# Proteome of uninduced human iPSCs carrying a doxycycline-inducible NEUROG3 transgene (rows 1–326 of 4569)

Human induced pluripotent stem cells were engineered with a doxycycline-inducible neurogenin-3 (NEUROG3) transgene, which drives rapid conversion into neurons. This sample is the starting point, collected before doxycycline was added, while the cells were still pluripotent and growing in feeder-free stem-cell medium on Matrigel.

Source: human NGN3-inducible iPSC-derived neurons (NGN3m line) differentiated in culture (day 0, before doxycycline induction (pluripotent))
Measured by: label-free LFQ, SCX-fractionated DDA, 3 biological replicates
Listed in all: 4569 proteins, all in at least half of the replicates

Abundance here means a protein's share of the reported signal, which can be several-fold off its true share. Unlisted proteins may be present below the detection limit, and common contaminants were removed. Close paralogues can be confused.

gene	name	abundance (%)
H2BC14/H2BC15/H2BC9/…	Histone H2B type 1-M	3
H4C1	Histone H4	2
EEF1A1/EEF1A1P5	Elongation factor 1-alpha 1	1.3
GAPDH	Glyceraldehyde-3-phosphate dehydrogenase	1.2
ACTB	Actin, cytoplasmic 1	1.2
RPS27A	Ubiquitin-ribosomal protein eS31 fusion protein	0.93
H2AC6	Histone H2A type 1-C	0.9
TUBA1A/TUBA3D/TUBA3C	Tubulin alpha-1A chain	0.84
HSPA5	Endoplasmic reticulum chaperone BiP	0.78
HSP90AB1	Heat shock protein HSP 90-beta	0.73
PPIA	Peptidyl-prolyl cis-trans isomerase A	0.7
ENO1	Alpha-enolase	0.67
TUBB4B	Tubulin beta-4B chain	0.65
HSPA8	Heat shock cognate 71 kDa protein	0.63
PFN1	Profilin-1	0.62
HNRNPC	Heterogeneous nuclear ribonucleoprotein C	0.58
RPLP2	Large ribosomal subunit protein P2	0.52
TUBB	Tubulin beta chain	0.51
LDHB	L-lactate dehydrogenase B chain	0.43
RPS2	Small ribosomal subunit protein uS5	0.4
CALM3/CALM2/CALM1	Calmodulin-3	0.38
CFL1	Cofilin-1	0.38
HSPD1	60 kDa heat shock protein, mitochondrial	0.35
RPS6	Small ribosomal subunit protein eS6	0.33
H1-5	Histone H1.5	0.33
NPM1	Nucleophosmin	0.33
PGAM1	Phosphoglycerate mutase 1	0.33
TUBA1B	Tubulin alpha-1B chain	0.33
RPL23A	Large ribosomal subunit protein uL23	0.32
PRDX1	Peroxiredoxin-1	0.32
EEF2	Elongation factor 2	0.32
RPS16	Small ribosomal subunit protein uS9	0.31
HNRNPK	Heterogeneous nuclear ribonucleoprotein K	0.31
RPL18	Large ribosomal subunit protein eL18	0.3
YWHAE	14-3-3 protein epsilon	0.3
RPL7	Large ribosomal subunit protein uL30	0.3
ALDOA	Fructose-bisphosphate aldolase A	0.3
PKM	Pyruvate kinase PKM	0.29
H1-4	Histone H1.4	0.28
HNRNPA1/HNRNPA1L2/HNRNPA1L3	Heterogeneous nuclear ribonucleoprotein A1	0.28
TPI1	Triosephosphate isomerase	0.28
RPL24	Large ribosomal subunit protein eL24	0.28
H2AC21	Histone H2A type 2-B	0.28
NCL	Nucleolin	0.28
RPLP1	Large ribosomal subunit protein P1	0.27
EIF5A/EIF5AL1	Eukaryotic translation initiation factor 5A-1	0.27
RPL27A	Large ribosomal subunit protein uL15	0.26
MDH2	Malate dehydrogenase, mitochondrial	0.26
RPS7	Small ribosomal subunit protein eS7	0.26
RPL11	Large ribosomal subunit protein uL5	0.26
TKT	Transketolase	0.25
RPS13	Small ribosomal subunit protein uS15	0.25
ACTG1	Actin, cytoplasmic 2	0.25
C1QBP	Complement component 1 Q subcomponent-binding protein, mitochondrial	0.25
MIF	Macrophage migration inhibitory factor	0.24
HNRNPA2B1	Heterogeneous nuclear ribonucleoproteins A2/B1	0.24
HNRNPD	Heterogeneous nuclear ribonucleoprotein D0	0.24
RPL31	Large ribosomal subunit protein eL31	0.23
RPS5	Small ribosomal subunit protein uS7	0.23
RPS3	Small ribosomal subunit protein uS3	0.23
RPLP0/RPLP0P6	Large ribosomal subunit protein uL10	0.23
PCBP1	Poly(rC)-binding protein 1	0.23
UCHL1	Ubiquitin carboxyl-terminal hydrolase isozyme L1	0.22
RPS25	Small ribosomal subunit protein eS25	0.22
HSP90B1	Endoplasmin	0.22
GSTP1	Glutathione S-transferase P	0.22
RPSA	Small ribosomal subunit protein uS2	0.21
RPL7A	Large ribosomal subunit protein eL8	0.21
RPL22	Large ribosomal subunit protein eL22	0.21
RPS19	Small ribosomal subunit protein eS19	0.21
RPL12	Large ribosomal subunit protein uL11	0.21
RPL10A	Large ribosomal subunit protein uL1	0.21
YWHAZ	14-3-3 protein zeta/delta	0.21
CALR	Calreticulin	0.2
PCBP2	Poly(rC) binding protein 2	0.2
RPS18	Small ribosomal subunit protein uS13	0.2
NACA	Nascent polypeptide-associated complex subunit alpha	0.2
HNRNPM	Heterogeneous nuclear ribonucleoprotein M	0.2
LIN28A	Protein lin-28 homolog A	0.19
RPL4	Large ribosomal subunit protein uL4	0.19
RPS4X	Small ribosomal subunit protein eS4, X isoform	0.19
RPL3	Large ribosomal subunit protein uL3	0.19
NAP1L1	Nucleosome assembly protein 1-like 1	0.19
MYL6	Myosin light polypeptide 6	0.19
EEF1B2	Elongation factor 1-beta	0.19
RPS12	Small ribosomal subunit protein eS12	0.19
HSPA9	Stress-70 protein, mitochondrial	0.19
FAU	Ubiquitin-like FUBI-ribosomal protein eS30 fusion protein	0.18
PAICS	Bifunctional phosphoribosylaminoimidazole carboxylase/phosphoribosylaminoimidazole succinocarboxamide synthetase	0.18
RPS8	Small ribosomal subunit protein eS8	0.18
HNRNPU	Heterogeneous nuclear ribonucleoprotein U	0.18
PGK1	Phosphoglycerate kinase 1	0.18
RPS14	Small ribosomal subunit protein uS11	0.18
TPM3	Tropomyosin 3	0.17
PRDX6	Peroxiredoxin-6	0.17
HSPE1-MOB4	10 kDa heat shock protein, mitochondrial	0.17
HNRNPDL	Heterogeneous nuclear ribonucleoprotein D-like	0.17
ATP5F1B	ATP synthase F(1) complex subunit beta, mitochondrial	0.17
EIF4A1	Eukaryotic initiation factor 4A-I	0.17
H3-3A/H3-5	Histone H3.3	0.17
HSPE1	10 kDa heat shock protein, mitochondrial	0.16
PSAP	Prosaposin	0.16
NASP	Nuclear autoantigenic sperm protein	0.16
NME1-NME2	Nucleoside diphosphate kinase	0.16
RPS24	Small ribosomal subunit protein eS24	0.16
HSP90AA1	Heat shock protein HSP 90-alpha	0.16
MATR3	Matrin-3	0.16
RPS10	Small ribosomal subunit protein eS10	0.16
RAN	GTP-binding nuclear protein Ran	0.16
RPL38	Large ribosomal subunit protein eL38	0.16
TXN	Thioredoxin	0.16
BTF3	Transcription factor BTF3	0.16
HNRNPL	Heterogeneous nuclear ribonucleoprotein L	0.16
DBI	Acyl-CoA-binding protein	0.16
PTMA	Prothymosin alpha	0.16
TRIM28	Transcription intermediary factor 1-beta	0.15
RPS21	Small ribosomal subunit protein eS21	0.15
FASN	Fatty acid synthase	0.15
PDIA3	Protein disulfide-isomerase A3	0.15
TUBB2B	Tubulin beta-2B chain	0.15
PTBP1	Polypyrimidine tract-binding protein 1	0.15
DDX39B	Spliceosome RNA helicase DDX39B	0.15
RPL17	Large ribosomal subunit protein uL22	0.15
VCP	Transitional endoplasmic reticulum ATPase	0.15
PPIB	Peptidyl-prolyl cis-trans isomerase B	0.15
HNRNPA0	Heterogeneous nuclear ribonucleoprotein A0	0.14
IGF2BP1	Insulin-like growth factor 2 mRNA-binding protein 1	0.14
RPL30	Large ribosomal subunit protein eL30	0.14
HSPA6/HSPA7	Heat shock 70 kDa protein 6	0.14
XRCC5	X-ray repair cross-complementing protein 5	0.14
SRP9	Signal recognition particle 9 kDa protein	0.14
LDHA	L-lactate dehydrogenase A chain	0.14
CCT2	T-complex protein 1 subunit beta	0.14
CCT4	T-complex protein 1 subunit delta	0.13
VCPIP1	Deubiquitinating protein VCPIP1	0.13
DPYSL3	Dihydropyrimidinase-related protein 3	0.13
SERPINH1	Serpin H1	0.13
PGD	6-phosphogluconate dehydrogenase, decarboxylating	0.13
PABPC1	Polyadenylate-binding protein	0.13
HNRNPAB	Heterogeneous nuclear ribonucleoprotein A/B	0.13
RPS3A	Small ribosomal subunit protein eS1	0.13
RPL23	Large ribosomal subunit protein uL14	0.13
PHGDH	D-3-phosphoglycerate dehydrogenase	0.13
EEF1G	Elongation factor 1-gamma	0.13
HNRNPH1	Heterogeneous nuclear ribonucleoprotein H	0.13
RPL10/RPL10L	Large ribosomal subunit protein uL16	0.13
FABP5	Fatty acid-binding protein 5	0.13
ILF2	Interleukin enhancer-binding factor 2	0.13
IDH1	Isocitrate dehydrogenase [NADP] cytoplasmic	0.13
STIP1	Stress-induced-phosphoprotein 1	0.13
U2AF2	Splicing factor U2AF 65 kDa subunit	0.13
DDX17	Probable ATP-dependent RNA helicase DDX17	0.13
SET/SETSIP	Protein SET	0.12
RPL9	Large ribosomal subunit protein uL6	0.12
RPL19	Large ribosomal subunit protein eL19	0.12
PDIA6	Protein disulfide-isomerase A6	0.12
PARK7	Parkinson disease protein 7	0.12
GDI2	Rab GDP dissociation inhibitor beta	0.12
YWHAQ	14-3-3 protein theta	0.12
RACK1	Small ribosomal subunit protein RACK1	0.12
SLC25A6	ADP/ATP translocase 3	0.12
RPS28	Small ribosomal subunit protein eS28	0.11
HNRNPF	Heterogeneous nuclear ribonucleoprotein F	0.11
PEBP1	Phosphatidylethanolamine-binding protein 1	0.11
CCT6A	T-complex protein 1 subunit zeta	0.11
KHDRBS1	KH domain-containing, RNA-binding, signal transduction-associated protein 1	0.11
KRT8	Keratin, type II cytoskeletal 8	0.11
EZR	Ezrin	0.11
HMGCS1	Hydroxymethylglutaryl-CoA synthase, cytoplasmic	0.11
RPL21	Large ribosomal subunit protein eL21	0.11
KPNB1	Importin subunit beta-1	0.11
SRP14	Signal recognition particle 14 kDa protein	0.11
FLNA	Filamin-A	0.11
PSIP1	PC4 and SFRS1-interacting protein	0.11
SYNCRIP	Heterogeneous nuclear ribonucleoprotein Q	0.11
HNRNPA3	Heterogeneous nuclear ribonucleoprotein A3	0.11
DBN1	Drebrin	0.11
ILF3	Interleukin enhancer-binding factor 3	0.11
CCT3	T-complex protein 1 subunit gamma	0.11
PSAT1	Phosphoserine aminotransferase	0.11
AASS	Alpha-aminoadipic semialdehyde synthase, mitochondrial	0.11
XRCC6	X-ray repair cross-complementing protein 6	0.11
ADH5	Alcohol dehydrogenase class-3	0.1
CANX	Calnexin	0.1
RPL13A	Large ribosomal subunit protein uL13	0.1
TMSB4X	Thymosin beta-4	0.1
PTGES3	Prostaglandin E synthase 3	0.1
EEF1D	Elongation factor 1-delta	0.1
RPL6	Large ribosomal subunit protein eL6	0.1
FUS	RNA-binding protein FUS	0.1
RPS9	Small ribosomal subunit protein uS4	0.099
RBMX	RNA-binding motif protein, X chromosome	0.099
NOMO2/NOMO3	BOS complex subunit NOMO2	0.098
DDX5	Probable ATP-dependent RNA helicase DDX5	0.098
L1TD1	LINE-1 type transposase domain-containing protein 1	0.098
RPS17	Small ribosomal subunit protein eS17	0.098
AKR1A1	Aldo-keto reductase family 1 member A1	0.097
RANBP1	Ran-specific GTPase-activating protein	0.097
ANP32A	Acidic leucine-rich nuclear phosphoprotein 32 family member A	0.096
IMPDH2	Inosine-5'-monophosphate dehydrogenase 2	0.096
PRDX2	Peroxiredoxin-2	0.095
SLC25A5	ADP/ATP translocase 2	0.095
SNRPD1	Small nuclear ribonucleoprotein Sm D1	0.093
ACAT2	Acetyl-CoA acetyltransferase, cytosolic	0.093
RBBP4	Histone-binding protein RBBP4	0.092
MYL12A/MYL12B	Myosin regulatory light chain 12A	0.092
DNMT3B	DNA (cytosine-5)-methyltransferase 3B	0.092
ERP29	Endoplasmic reticulum resident protein 29	0.091
KPNA2	Importin subunit alpha-1	0.09
CCT7	T-complex protein 1 subunit eta	0.09
DPYSL2	Dihydropyrimidinase-related protein 2	0.09
SFPQ	Splicing factor, proline- and glutamine-rich	0.089
GPI	Glucose-6-phosphate isomerase	0.089
PARP1	Poly [ADP-ribose] polymerase 1	0.089
RPS23	Small ribosomal subunit protein uS12	0.089
ERH	Enhancer of rudimentary homolog	0.089
UBE2N	Ubiquitin-conjugating enzyme E2 N	0.087
ACLY	ATP-citrate synthase	0.087
YWHAH	14-3-3 protein eta	0.087
MDH1	Malate dehydrogenase, cytoplasmic	0.086
RPS15A	Small ribosomal subunit protein uS8	0.085
RPL5	Large ribosomal subunit protein uL18	0.085
RPL14	Large ribosomal subunit protein eL14	0.084
SNRPN/SNRPB	Small nuclear ribonucleoprotein-associated protein N	0.084
CLIC1	Chloride intracellular channel protein 1	0.084
VDAC1	Non-selective voltage-gated ion channel VDAC1	0.084
HSPA4	Heat shock 70 kDa protein 4	0.083
RPL37A	Large ribosomal subunit protein eL43	0.083
LMNB1	Lamin-B1	0.083
DHX9	ATP-dependent RNA helicase A	0.083
ST13/ST13P4/ST13P5	Hsc70-interacting protein	0.082
RPL28	Large ribosomal subunit protein eL28	0.082
DDX21	Nucleolar RNA helicase 2	0.082
TUFM	Elongation factor Tu, mitochondrial	0.082
RPL32	Large ribosomal subunit protein eL32	0.082
APEX1	DNA repair nuclease/redox regulator APEX1	0.081
RPL36AL/RPL36A	Ribosomal protein eL42-like	0.079
SNRPE	Small nuclear ribonucleoprotein E	0.079
OLA1	Obg-like ATPase 1	0.079
STMN1	Stathmin	0.078
HSPA2	Heat shock-related 70 kDa protein 2	0.078
FADS2	Acyl-CoA 6-desaturase	0.078
KRT18	Keratin, type I cytoskeletal 18	0.077
SSB	Lupus La protein	0.077
VCL	Vinculin	0.077
GART	Trifunctional purine biosynthetic protein adenosine-3	0.076
PRDX3	Thioredoxin-dependent peroxide reductase, mitochondrial	0.076
MAT2A	S-adenosylmethionine synthase isoform type-2	0.076
CCT5	T-complex protein 1 subunit epsilon	0.076
GOT2	Aspartate aminotransferase, mitochondrial	0.075
EIF4H	Eukaryotic translation initiation factor 4H	0.075
PRKCSH	Glucosidase 2 subunit beta	0.074
ATP5F1A	ATP synthase F(1) complex subunit alpha, mitochondrial	0.074
THY1	Thy-1 membrane glycoprotein	0.074
SERBP1	SERPINE1 mRNA-binding protein 1	0.074
CACYBP	Calcyclin-binding protein	0.073
PSMA6	Proteasome subunit alpha type-6	0.073
VDAC2	Non-selective voltage-gated ion channel VDAC2	0.073
MYH9	Myosin-9	0.073
TCP1	T-complex protein 1 subunit alpha	0.072
SOD1	Superoxide dismutase [Cu-Zn]	0.072
RPS26/RPS26P11	Small ribosomal subunit protein eS26	0.072
BANF1	Barrier-to-autointegration factor	0.072
CKB	Creatine kinase B-type	0.071
LRRC59	Leucine-rich repeat-containing protein 59	0.071
RPL27	Large ribosomal subunit protein eL27	0.071
AHCY	Adenosylhomocysteinase	0.071
FUBP1	Far upstream element-binding protein 1	0.071
PHB1	Prohibitin 1	0.071
SLC3A2	Amino acid transporter heavy chain SLC3A2	0.071
PCNA	Proliferating cell nuclear antigen	0.07
UBA1	Ubiquitin-like modifier-activating enzyme 1	0.07
TALDO1	Transaldolase	0.07
HMGB3	High mobility group protein B3	0.069
HDGF	Hepatoma-derived growth factor	0.068
CCT8	T-complex protein 1 subunit theta	0.068
RPL18A	Large ribosomal subunit protein eL20	0.068
TUBA1C	Tubulin alpha-1C chain	0.068
PDIA4	Protein disulfide-isomerase A4	0.067
SNU13	NHP2-like protein 1	0.066
PARN	Poly(A)-specific ribonuclease PARN	0.066
G3BP1	Ras GTPase-activating protein-binding protein 1	0.066
U2AF1	Splicing factor U2AF 35 kDa subunit	0.065
PSMA7	Proteasome subunit alpha type-7	0.065
HNRNPR	Heterogeneous nuclear ribonucleoprotein R	0.065
RPL35A	Large ribosomal subunit protein eL33	0.065
IPO5	Importin-5	0.065
YBX3	Y-box-binding protein 3	0.065
CNN2	Calponin-2	0.064
HYOU1	Hypoxia up-regulated protein 1	0.064
MGST1	Microsomal glutathione S-transferase 1	0.064
TMPO	Lamina-associated polypeptide 2, isoform alpha	0.064
EIF1	Eukaryotic translation initiation factor 1	0.064
UGP2	UTP--glucose-1-phosphate uridylyltransferase	0.063
RPS27L	Ribosomal protein eS27-like	0.063
BSG	Basigin	0.063
CDC37	Hsp90 co-chaperone Cdc37	0.063
MTHFD1	C-1-tetrahydrofolate synthase, cytoplasmic	0.063
ACTN1	Alpha-actinin-1	0.063
ANP32E	Acidic leucine-rich nuclear phosphoprotein 32 family member E	0.063
YWHAG	14-3-3 protein gamma	0.063
CAD	Multifunctional protein CAD	0.063
PSMA5	Proteasome subunit alpha type-5	0.063
RAB1A	Ras-related protein Rab-1A	0.062
CARHSP1	Calcium-regulated heat-stable protein 1	0.062
MCM4	DNA replication licensing factor MCM4	0.061
PA2G4	Proliferation-associated protein 2G4	0.061
IGF2BP3	Insulin-like growth factor 2 mRNA-binding protein 3	0.061
ACTN4	Actinin alpha 4	0.061
TPM4	Tropomyosin 4	0.06
TUBB6	Tubulin beta-6 chain	0.06
P4HB	Protein disulfide-isomerase	0.06
MCM2	DNA replication licensing factor MCM2	0.06
CBX3	Chromobox protein homolog 3	0.06
ALYREF	THO complex subunit 4	0.059
SUB1	Activated RNA polymerase II transcriptional coactivator p15	0.059
LRPPRC	Leucine-rich PPR motif-containing protein, mitochondrial	0.059
HMGB1/HMGB1P1	High mobility group protein B1	0.059
RPL15	Large ribosomal subunit protein eL15	0.059
PPP2R1A	Serine/threonine-protein phosphatase 2A 65 kDa regulatory subunit A alpha isoform	0.059
FKBP4	Peptidyl-prolyl cis-trans isomerase FKBP4	0.059
SRSF2	Serine/arginine-rich splicing factor 2	0.057
PDAP1	28 kDa heat- and acid-stable phosphoprotein	0.057
FSCN1	Fascin	0.057
SRSF1	Serine/arginine-rich splicing factor 1	0.057
HNRNPH3	Heterogeneous nuclear ribonucleoprotein H3	0.057

Histones, actin, tubulins, glycolytic enzymes such as GAPDH, ENO1 and PKM, chaperones and ribosomal proteins dominate, as expected for rapidly dividing pluripotent cells.